## LIM zinc-binding domain-containing protein (LOC110258364) in Sus scrofa [A0A5G2QZZ3]

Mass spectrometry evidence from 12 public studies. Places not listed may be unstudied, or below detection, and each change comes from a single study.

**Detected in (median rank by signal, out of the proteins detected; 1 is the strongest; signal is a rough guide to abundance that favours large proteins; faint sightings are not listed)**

lung: rank 75 of 4600 (1 study)
jejunum: rank 120 of 3500 (1 study)
ileum: rank 130 of 3300 (1 study)
distal colon: rank 210 of 3200 (1 study)
proximal colon: rank 470 of 3500 (1 study)
airway leukocytes: rank 560 of 2400 (1 study)
lung lower lobe: rank 640 of 3200 (1 study)
stomach pylorus: rank 680 of 3000 (1 study)
lung: rank 980 of 4200 (2 studies, 580 to 1400)
duodenum: rank 970 of 3500 (1 study)
lung upper lobe: rank 910 of 2900 (1 study)
liver: rank 1400 of 5600 (1 study)
IPEC-J2 cells (Sus scrofa with Salmonella enterica): rank 1000 of 2100 (1 study)
endometrium: rank 2100 of 5100 (1 study)
IPEC-J2 cells: rank 1400 of 2000 (1 study)
pancreas: rank 2700 of 6000 (1 study)

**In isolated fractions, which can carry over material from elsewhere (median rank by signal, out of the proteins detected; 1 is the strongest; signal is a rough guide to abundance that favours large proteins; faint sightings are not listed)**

seminal plasma, extracellular vesicles: rank 190 of 1400 (2 studies, 97 to 280)

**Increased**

Duchenne muscular dystrophy model (DMD exon 52 deletion) vs wild type, in skeletal muscle (tibialis cranialis) of 3.5-month-old pigs: 1.8× (n=3)